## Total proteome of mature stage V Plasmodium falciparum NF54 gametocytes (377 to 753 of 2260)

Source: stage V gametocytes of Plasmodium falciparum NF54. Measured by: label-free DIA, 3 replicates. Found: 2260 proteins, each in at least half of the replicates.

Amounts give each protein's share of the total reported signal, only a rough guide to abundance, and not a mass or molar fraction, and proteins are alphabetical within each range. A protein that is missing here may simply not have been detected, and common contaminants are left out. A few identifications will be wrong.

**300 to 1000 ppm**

| gene name | protein name |
| --- | --- |
| ERD2 | ER lumen protein-retaining receptor |
| GST | Glutathione S-transferase |
| MAL3P6.3 | Probable inorganic pyrophosphatase |
| PF11_0240 | Dynein heavy chain-like protein 2 |
| PF3D7_0104500 | Uncharacterized protein |
| PF3D7_0107000.1 | Centrin-1 |
| PF3D7_0107400 | ATP synthase-associated protein, putative |
| PF3D7_0108800 | Mitochondrial carrier protein, putative |
| PF3D7_0109800 | Phenylalanine--tRNA ligase |
| PF3D7_0206700 | Adenylosuccinate lyase |
| PF3D7_0211800 | Asparagine--tRNA ligase |
| PF3D7_0213100 | Protein SIS1 |
| PF3D7_0219100 | Saccharopine dehydrogenase, putative |
| PF3D7_0219600 | Replication factor C subunit 1 |
| PF3D7_0306000 | Uncharacterized protein |
| PF3D7_0306500 | Cytochrome c oxidase subunit ApiCOX35, putative |
| PF3D7_0306600 | ATP synthase-associated protein, putative |
| PF3D7_0311800 | ATP synthase F0 subunit d-like protein, putative |
| PF3D7_0312400 | Glycogen synthase kinase 3 |
| PF3D7_0312800 | 60S ribosomal protein L26, putative |
| PF3D7_0315100 | Eukaryotic translation initiation factor 4E |
| PF3D7_0320000 | Protein phosphatase inhibitor 2 |
| PF3D7_0320900 | Histone H2A |
| PF3D7_0323800 | Uncharacterized protein |
| PF3D7_0413600 | 26S protease regulatory subunit 6B, putative |
| PF3D7_0413900 | Ubiquitin carboxyl-terminal hydrolase |
| PF3D7_0416800 | Small GTP-binding protein sar1 |
| PF3D7_0417000 | Uncharacterized protein |
| PF3D7_0505200 | Actin-like protein, putative |
| PF3D7_0505900 | Mediator of RNA polymerase II transcription subunit 11, putative |
| PF3D7_0508200 | Longevity-assurance (LAG1) protein, putative |
| PF3D7_0515600 | Uncharacterized protein |
| PF3D7_0516900 | 60S ribosomal protein L2 |
| PF3D7_0517400 | FACT complex subunit |
| PF3D7_0518200 | SWIB/MDM2 domain-containing protein |
| PF3D7_0520300 | U6 snRNA-associated Sm-like protein LSm2 |
| PF3D7_0605900 | Elongation of fatty acids protein |
| PF3D7_0606900 | Glutaredoxin-like protein |
| PF3D7_0608600 | Uncharacterized protein |
| PF3D7_0611300 | ATP synthase-associated protein, putative |
| PF3D7_0614500 | 60S ribosomal protein L19 |
| PF3D7_0621800 | Nascent polypeptide-associated complex subunit alpha, putative |
| PF3D7_0622800 | Leucine--tRNA ligase |
| PF3D7_0627700 | Transportin |
| PF3D7_0706000 | Importin-7, putative |
| PF3D7_0708700 | Cg8 protein |
| PF3D7_0710600 | 60S ribosomal protein L34 |
| PF3D7_0713700 | Transmembrane protein |
| PF3D7_0715500 | ATP synthase subunit epsilon, mitochondrial, putative |
| PF3D7_0716800 | Eukaryotic translation initiation factor 3 subunit I |
| PF3D7_0718500 | Prefoldin subunit 3 |
| PF3D7_0719200 | NIMA related kinase 4 |
| PF3D7_0802800 | Serine/threonine-protein phosphatase |
| PF3D7_0807800 | 26S proteasome regulatory subunit RPN10, putative |
| PF3D7_0813300 | NPL domain-containing protein |
| PF3D7_0814000 | 60S ribosomal protein L13 |
| PF3D7_0815200 | Importin subunit beta, putative |
| PF3D7_0817900 | High mobility group protein B2 |
| PF3D7_0819600 | Ubiquitin-like domain-containing protein |
| PF3D7_0823900 | Dicarboxylate/tricarboxylate carrier |
| PF3D7_0825900 | Uncharacterized protein |
| PF3D7_0904000 | GTPase-activating protein, putative |
| PF3D7_0904500 | Prefoldin subunit 4 |
| PF3D7_0910900 | DNA primase large subunit |
| PF3D7_0914200 | Phospholipid or glycerol acyltransferase, putative |
| PF3D7_0920800 | Inosine-5'-monophosphate dehydrogenase |
| PF3D7_0921000.1 | Ubiquitin-conjugating enzyme E2, putative |
| PF3D7_0923900 | Polyadenylate-binding protein 2, putative |
| PF3D7_0928150 | Uncharacterized protein |
| PF3D7_0931800 | Proteasome subunit beta type-6, putative |
| PF3D7_0932800 | Importin alpha re-exporter, putative |
| PF3D7_0933200 | Calcyclin-binding protein, putative |
| PF3D7_0933600 | Mitochondrial-processing peptidase subunit beta, putative |
| PF3D7_0934300 | ATP synthase-associated protein, putative |
| PF3D7_0936600 | PRESAN domain-containing protein |
| PF3D7_1010700 | Dolichyl-phosphate-mannose--protein mannosyltransferase, putative |
| PF3D7_1012300 | Cytochrome b-c1 complex subunit 7, putative |
| PF3D7_1014700 | Prohibitin |
| PF3D7_1016900 | Early transcribed membrane protein 10.3 |
| PF3D7_1017400 | Phosphomannomutase |
| PF3D7_1017900 | 26S proteasome regulatory subunit p55, putative |
| PF3D7_1023200 | Orotidine-5'-phosphate decarboxylase |
| PF3D7_1030500 | 26S proteasome regulatory subunit RPN9, putative |
| PF3D7_1033400 | Haloacid dehalogenase-like hydrolase |
| PF3D7_1034100 | Uncharacterized protein |
| PF3D7_1038400 | Gametocyte-specific protein |
| PF3D7_1104000 | Phenylalanine--tRNA ligase |
| PF3D7_1104400 | Thioredoxin-like mero protein |
| PF3D7_1113700 | Glyoxalase I |
| PF3D7_1124600 | Ethanolamine kinase |
| PF3D7_1128200 | Multiprotein-bridging factor 1, putative |
| PF3D7_1128400 | Bifunctional farnesyl/geranylgeranyl diphosphate synthase |
| PF3D7_1130400 | 26S protease regulatory subunit 6A, putative |
| PF3D7_1134100 | Protein disulfide isomerase |
| PF3D7_1140200 | Histone chaperone domain-containing protein |
| PF3D7_1142500 | 60S ribosomal protein L28 |
| PF3D7_1142600 | 60S ribosomal protein L35ae, putative |
| PF3D7_1142800 | ATP synthase-associated protein, putative |
| PF3D7_1145100 | Coatomer subunit gamma |
| PF3D7_1204300 | Eukaryotic translation initiation factor 5A |
| PF3D7_1206900 | Uncharacterized protein |
| PF3D7_1208300 | Acyl carrier protein, mitochondrial, putative |
| PF3D7_1212000 | Glutathione peroxidase |
| PF3D7_1218800 | Secreted ookinete protein, putative |
| PF3D7_1220000 | Zinc finger protein, putative |
| PF3D7_1224300 | Polyadenylate-binding protein |
| PF3D7_1231100 | Ras-related protein Rab-2 |
| PF3D7_1236600 | p25-alpha family protein, putative |
| PF3D7_1243600 | Translation initiation factor SUI1, putative |
| PF3D7_1248900 | 26S protease regulatory subunit 8, putative |
| PF3D7_1251000 | HSP20-like chaperone, putative |
| PF3D7_1306400 | 26S protease regulatory subunit 10B, putative |
| PF3D7_1306600 | V-type proton ATPase subunit H |
| PF3D7_1309100 | 60S ribosomal protein L24, putative |
| PF3D7_1311100 | Meiosis-specific nuclear structural protein 1 |
| PF3D7_1311300 | ATP synthase subunit gamma |
| PF3D7_1317800 | 40S ribosomal protein S19 |
| PF3D7_1320800 | Dihydrolipoyllysine-residue succinyltransferase |
| PF3D7_1326000 | Uncharacterized protein |
| PF3D7_1328100 | Proteasome subunit beta |
| PF3D7_1333300 | Transmembrane emp24 domain-containing protein, putative |
| PF3D7_1336900 | Tryptophan--tRNA ligase |
| PF3D7_1338200 | 60S ribosomal protein L6, putative |
| PF3D7_1340700 | Ras-related protein Rab-11B |
| PF3D7_1346100 | Protein transport protein SEC61 subunit alpha |
| PF3D7_1348700 | Cilia- and flagella-associated protein 52 |
| PF3D7_1350200 | Small nuclear ribonucleoprotein E |
| PF3D7_1351100 | Uncharacterized protein |
| PF3D7_1351400 | 60S ribosomal protein L17, putative |
| PF3D7_1359400 | CUGBP Elav-like family member 1 |
| PF3D7_1360000 | ATP synthase-associated protein, putative |
| PF3D7_1361100 | Protein transport protein Sec24A |
| PF3D7_1367700 | Alanine--tRNA ligase |
| PF3D7_1368100 | 26S proteasome regulatory subunit RPN11, putative |
| PF3D7_1409800 | CUGBP Elav-like family member 2, putative |
| PF3D7_1410600 | Protein-synthesizing GTPase |
| PF3D7_1426700 | Phosphoenolpyruvate carboxylase |
| PF3D7_1430100 | Serine/threonine-protein phosphatase 2A activator |
| PF3D7_1431600 | Succinate--CoA ligase |
| PF3D7_1431700 | 60S ribosomal protein L14, putative |
| PF3D7_1432700 | Protein-L-isoaspartate(D-aspartate) O-methyltransferase, putative |
| PF3D7_1434800 | Mitochondrial acidic protein MAM33, putative |
| PF3D7_1437700 | Succinyl-CoA ligase, putative |
| PF3D7_1444300 | 1-acyl-sn-glycerol-3-phosphate acyltransferase, putative |
| PF3D7_1446600 | Centrin-2 |
| PF3D7_1457000 | Signal peptide peptidase |
| PF3D7_1462600 | Uncharacterized protein |
| PF3D7_1463200 | Replication factor C subunit 3, putative |
| PFD6 | Probable prefoldin subunit 6 |
| PFS230P | Male gametocyte surface protein P230p |
| pfsec23 | Protein transport protein SEC23 |
| PLSCR | Phospholipid scramblase |
| tlp1 | Thioredoxin-like protein |
| UCH54 | Ubiquitin carboxyl-terminal hydrolase UCH54 |
| VIT | Vacuolar iron transporter |

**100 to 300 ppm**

| gene name | name |
| --- | --- |
| ALBA2 | DNA/RNA-binding protein ALBA2 |
| ATP4 | P-type sodium-transporting ATPase4 |
| eIF2alpha | Eukaryotic translation initiation factor 2 subunit 1 |
| FP3 | Falcipain-3 |
| MAL13P1.96 | Structural maintenance of chromosomes protein 2 |
| MAL7P1.110 | Inosine triphosphate pyrophosphatase |
| MAL8P1.31 | Anamorsin homolog |
| PF07_0014 | Leucine-rich repeat and coiled-coil domain-containing protein PF3D7_0703800 |
| PF11_0207 | Uncharacterized protein PF3D7_1120000 |
| PF3D7_0103800 | Actin-related protein |
| PF3D7_0105200 | Heptatricopeptide repeat and RAP domain-containing protein, putative |
| PF3D7_0114000 | Exported protein family 1 |
| PF3D7_0209400 | Sugar phosphate phosphatase |
| PF3D7_0211200 | Ras-related protein Rab-5A |
| PF3D7_0212300 | Eukaryotic peptide chain release factor subunit 1 |
| PF3D7_0214100 | Protein transport protein SEC31 |
| PF3D7_0215000 | Acyl-CoA synthetase |
| PF3D7_0217900 | HotDog ACOT-type domain-containing protein |
| PF3D7_0302900 | Exportin-1, putative |
| PF3D7_0304200 | EH domain-containing protein |
| PF3D7_0305300 | Transporter, putative |
| PF3D7_0310300 | Phosphoglycerate mutase, putative |
| PF3D7_0319900 | Uncharacterized protein |
| PF3D7_0405600 | TMEM33 domain-containing protein, putative |
| PF3D7_0411900 | DNA polymerase |
| PF3D7_0417600 | Uncharacterized protein |
| PF3D7_0418200 | Eukaryotic translation initiation factor 3 subunit M |
| PF3D7_0422000 | Steroid dehydrogenase, putative |
| PF3D7_0422100 | Transmembrane emp24 domain-containing protein, putative |
| PF3D7_0422600 | Uncharacterized protein |
| PF3D7_0423500 | Glideosome associated protein with multiple membrane spans 2 |
| PF3D7_0423700 | Early transcribed membrane protein 4 |
| PF3D7_0501800 | Protein HIRA |
| PF3D7_0505500 | DNA mismatch repair protein |
| PF3D7_0507700 | Nuclear protein localization protein 4, putative |
| PF3D7_0509000 | Alpha-soluble NSF attachment protein, putative |
| PF3D7_0512200 | Glutathione synthetase |
| PF3D7_0516400 | Phosducin-like protein 1, putative |
| PF3D7_0517300 | Serine/arginine-rich splicing factor 1 |
| PF3D7_0517700 | Eukaryotic translation initiation factor 3 subunit B |
| PF3D7_0519400 | 40S ribosomal protein S24 |
| PF3D7_0520600 | Bis(5'-nucleosyl)-tetraphosphatase [asymmetrical] |
| PF3D7_0522600 | Inner membrane complex protein |
| PF3D7_0523600 | GINS subunit domain-containing protein |
| PF3D7_0527200 | Ubiquitin carboxyl-terminal hydrolase |
| PF3D7_0602200 | MYND-type zinc finger protein, putative |
| PF3D7_0606700 | Coatomer alpha subunit, putative |
| PF3D7_0608310 | Sorting assembly machinery 50 kDa subunit, putative |
| PF3D7_0617300 | RRM domain-containing protein |
| PF3D7_0618200 | Uncharacterized protein |
| PF3D7_0623500 | Superoxide dismutase |
| PF3D7_0625700 | Uncharacterized protein |
| PF3D7_0702400 | Small exported membrane protein 1 |
| PF3D7_0706700 | DNA mismatch repair protein MSH2, putative |
| PF3D7_0711500 | Regulator of chromosome condensation, putative |
| PF3D7_0714500 | Transcription elongation factor s-II, putative |
| PF3D7_0715000 | 4-nitrophenylphosphatase |
| PF3D7_0719600 | 60S ribosomal protein L11a, putative |
| PF3D7_0721400 | Rhoptry protein, putative |
| PF3D7_0808300 | Ubiquitin regulatory protein, putative |
| PF3D7_0808400 | Coatomer subunit epsilon, putative |
| PF3D7_0810300 | Protein phosphatase PPM5, putative |
| PF3D7_0811200 | ER membrane protein complex subunit 1 |
| PF3D7_0811400 | Non-canonical E2 ubiquitin-conjugating enzyme C-terminal domain-containing protein |
| PF3D7_0812600 | Ubiquitin-conjugating enzyme E2, putative |
| PF3D7_0815400 | ATP synthase-associated protein, putative |
| PF3D7_0816400 | EF-hand calcium-binding domain-containing protein, putative |
| PF3D7_0820700 | Oxoglutarate dehydrogenase (succinyl-transferring) |
| PF3D7_0825400 | ATP synthase-associated protein, putative |
| PF3D7_0828800 | GPI-anchored micronemal antigen |
| PF3D7_0828900 | Uncharacterized protein |
| PF3D7_0831700 | Heat shock protein 70 |
| PF3D7_0903100 | Protein RER1 |
| PF3D7_0905300 | Dynein heavy chain, putative |
| PF3D7_0905900 | Coatomer subunit beta' |
| PF3D7_0906400 | Dynein intermediate light chain, putative |
| PF3D7_0907700 | Proteasome activator 28 subunit beta, putative |
| PF3D7_0909300 | Apoptosis-related protein |
| PF3D7_0909600 | Uncharacterized protein |
| PF3D7_0912500 | SAP domain-containing protein, putative |
| PF3D7_0920700 | CRAL/TRIO domain-containing protein, putative |
| PF3D7_0923000 | DNA-directed RNA polymerase II subunit RPB3, putative |
| PF3D7_0927300 | Fumarate hydratase |
| PF3D7_0927800 | Cytochrome c oxidase subunit 5B, putative |
| PF3D7_0928100 | Enkurin domain-containing protein |
| PF3D7_0928900 | Guanylate kinase |
| PF3D7_0931400 | PUB domain-containing protein, putative |
| PF3D7_1007100 | Roadblock/LC7 domain-containing protein, putative |
| PF3D7_1007900 | Eukaryotic translation initiation factor 3 subunit D |
| PF3D7_1010600 | Eukaryotic translation initiation factor 2 subunit beta |
| PF3D7_1011700 | UV excision repair protein RAD23 |
| PF3D7_1023100 | Dynein heavy chain, putative |
| PF3D7_1023700 | Uncharacterized protein |
| PF3D7_1027800 | 60S ribosomal protein L3 |
| PF3D7_1028600 | Uncharacterized protein |
| PF3D7_1031700 | Protein phosphatase inhibitor 3 |
| PF3D7_1034400 | Succinate dehydrogenase [ubiquinone] flavoprotein subunit, mitochondrial |
| PF3D7_1038900 | Esterase, putative |
| PF3D7_1104100 | Syntaxin, Qa-SNARE family |
| PF3D7_1106000 | RuvB-like helicase |
| PF3D7_1108500 | Succinate--CoA ligase |
| PF3D7_1108700 | DnaJ homolog subfamily C member 16 |
| PF3D7_1110500 | Vacuolar protein sorting-associated protein 35 |
| PF3D7_1110700 | Actin-like protein, putative |
| PF3D7_1112500 | RNA transcription, translation and transport factor protein, putative |
| PF3D7_1113900 | Mitogen-activated protein kinase |
| PF3D7_1118200 | Heat shock protein 90, putative |
| PF3D7_1121800 | Peptidase M16, putative |
| PF3D7_1123400 | Translation elongation factor EF-1, subunit alpha, putative |
| PF3D7_1123900 | Ribonucloprotein |
| PF3D7_1124200 | Thioredoxin-like protein, putative |
| PF3D7_1124700 | GrpE protein homolog |
| PF3D7_1125100 | ATP synthase F0 subunit b-like protein, putative |
| PF3D7_1125200 | Ubiquitin-like domain-containing protein |
| PF3D7_1126900 | Sm protein F |
| PF3D7_1129200 | 26S proteasome regulatory subunit RPN7, putative |
| PF3D7_1136300 | Tudor staphylococcal nuclease |
| PF3D7_1144500 | SUMO-activating enzyme subunit 1 |
| PF3D7_1145400 | Dynamin-like protein |
| PF3D7_1202100.1 | SRAP domain-containing protein, putative |
| PF3D7_1202900 | High mobility group protein B1 |
| PF3D7_1203500 | Threonylcarbamoyl-AMP synthase, putative |
| PF3D7_1205700 | Targeted glyoxalase II |
| PF3D7_1206200 | Eukaryotic translation initiation factor 3 subunit C |
| PF3D7_1208600 | Mitochondrial import inner membrane translocase subunit TIM10, putative |
| PF3D7_1213700 | DNA-directed RNA polymerases I, II, and III subunit RPABC3 |
| PF3D7_1215800 | Radial spoke head protein 9, putative |
| PF3D7_1215900 | Serpentine receptor, putative |
| PF3D7_1216200 | Glycerol-3-phosphate dehydrogenase |
| PF3D7_1217900 | PPPDE peptidase domain-containing protein, putative |
| PF3D7_1219900 | Ribulose-phosphate 3-epimerase |
| PF3D7_1222100 | Uncharacterized protein |
| PF3D7_1223100 | cAMP-dependent protein kinase regulatory subunit |
| PF3D7_1226100 | Haloacid dehalogenase-like hydrolase, putative |
| PF3D7_1230700 | Protein transport protein SEC13 |
| PF3D7_1232100 | 60 kDa chaperonin |
| PF3D7_1232300 | Cytochrome b5, putative |
| PF3D7_1234400 | Microgamete surface protein MiGS, putative |
| PF3D7_1236100 | Clustered-asparagine-rich protein |
| PF3D7_1246800 | Signal recognition particle receptor subunit beta |
| PF3D7_1253000 | Gametocyte erythrocyte cytosolic protein |
| PF3D7_1303200.1 | SNARE protein, putative |
| PF3D7_1303800 | PI3K/PI4K catalytic domain-containing protein |
| PF3D7_1314500 | Transmembrane emp24 domain-containing protein, putative |
| PF3D7_1315900 | Exportin-T |
| PF3D7_1318800 | Translocation protein SEC63, putative |
| PF3D7_1319400 | Uncharacterized protein |
| PF3D7_1324700 | SNARE protein, putative |
| PF3D7_1324800 | Dihydrofolate synthase/folylpolyglutamate synthase |
| PF3D7_1325100 | Phosphoribosylpyrophosphate synthetase |
| PF3D7_1325300 | Uncharacterized protein |
| PF3D7_1328300 | Uncharacterized protein |
| PF3D7_1330600 | Elongation factor Tu |
| PF3D7_1334200 | Chaperone binding protein, putative |
| PF3D7_1336800 | Nuclear movement protein, putative |
| PF3D7_1344100 | TLD domain-containing protein, putative |
| PF3D7_1347700 | Ethanolamine-phosphate cytidylyltransferase |
| PF3D7_1348800 | E1-E2 ATPase, putative |
| PF3D7_1351600 | Glycerol kinase |
| PF3D7_1358400 | Uncharacterized protein |
| PF3D7_1360200 | ER membrane protein complex subunit 3 |
| PF3D7_1360900.1 | RNA-binding protein, putative |
| PF3D7_1361000 | Protein arginine N-methyltransferase |
| PF3D7_1362000 | Cytochrome c oxidase subunit ApiCOX24, putative |
| PF3D7_1362200 | RuvB-like helicase |
| PF3D7_1363400 | Polyubiquitin binding protein, putative |
| PF3D7_1365500 | Aminomethyltransferase, mitochondrial, putative |
| PF3D7_1370300 | Membrane associated histidine-rich protein 1 |
| PF3D7_1401800 | Choline kinase |
| PF3D7_1402200 | Cytochrome c oxidase subunit ApiCOX19, putative |
| PF3D7_1402300 | 26S proteasome regulatory subunit RPN6 |
| PF3D7_1403700 | Translocation associated membrane protein, putative |
| PF3D7_1406700 | Vacuolar protein sorting-associated protein 29 |
| PF3D7_1407100 | rRNA 2'-O-methyltransferase fibrillarin, putative |
| PF3D7_1407500 | Multifunctional methyltransferase subunit TRM112, putative |
| PF3D7_1410000 | ER membrane protein complex subunit 2 |
| PF3D7_1410200 | CTP synthase |
| PF3D7_1413000 | Myb-like domain-containing protein |
| PF3D7_1414000 | 26S proteasome regulatory subunit RPN13, putative |
| PF3D7_1414800 | Small nuclear ribonucleoprotein-associated protein B, putative |
| PF3D7_1417500 | H/ACA ribonucleoprotein complex subunit 4, putative |
| PF3D7_1417900 | ATP synthase-associated protein, putative |
| PF3D7_1419700 | eIF3h_C domain-containing protein |
| PF3D7_1420400 | Glycine--tRNA ligase |
| PF3D7_1425700 | Uncharacterized protein |
| PF3D7_1426000 | 60S ribosomal protein L21 |
| PF3D7_1426200 | Protein arginine N-methyltransferase 1 |
| PF3D7_1429600 | Endoplasmic reticulum transmembrane protein |
| PF3D7_1429800 | Coatomer subunit beta, putative |
| PF3D7_1436900 | Bis(5'-adenosyl)-triphosphatase |
| PF3D7_1437000 | N-acetyltransferase, GNAT family, putative |
| PF3D7_1438100 | Translocation protein SEC62 |
| PF3D7_1440500 | Allantoicase, putative |
| PF3D7_1441100 | KS1 protein |
| PF3D7_1445100 | Histidine--tRNA ligase |
| PF3D7_1450100 | Signal recognition particle 54 kDa protein |
| PF3D7_1451800 | Sortilin |
| PF3D7_1452800 | Uncharacterized protein |
| PF3D7_1453700 | HSP90 co-chaperone p23 |
| PF3D7_1455200.1 | Methyltransferase, putative |
| PF3D7_1456800 | H(+)-exporting diphosphatase |
| PF3D7_1458400 | Aminodeoxychorismate lyase |
| PF3D7_1459000 | ATP-dependent RNA helicase DBP5 |
| PF3D7_1459400 | Uncharacterized protein |
| PF3D7_1461900 | Valine--tRNA ligase |
| PF3D7_1462300 | GTP-binding protein, putative |
| PF3D7_1463300 | DNA polymerase alpha subunit B |
| PF3D7_1465000 | Cytochrome c oxidase subunit ApiCOX25, putative |
| PF3D7_1466600 | Enkurin domain-containing protein, putative |
| PF3D7_1471100 | Exported protein 2 |
| PF3D7_1471200 | Inorganic anion exchanger, inorganic anion antiporter |
| PF3D7_1473200 | DnaJ protein, putative |
| PF3D7_1474600 | Vacuole membrane protein 1, putative |
| PFD0685c | Structural maintenance of chromosomes protein 3 homolog |
| PFD0725c | ATPase ASNA1 homolog |
| PFE1445c | T-cell immunomodulatory protein homolog |
| PFF0160c | Dihydroorotate dehydrogenase (quinone), mitochondrial |
| PMX | Plasmepsin X |
| SEY1 | Protein SEY1 homolog |
| SPC25 | Signal peptidase complex subunit 2 |
| SUB2 | Subtilisin-like protease 2 |
| VPS26 | Vacuolar protein sorting-associated protein 26 |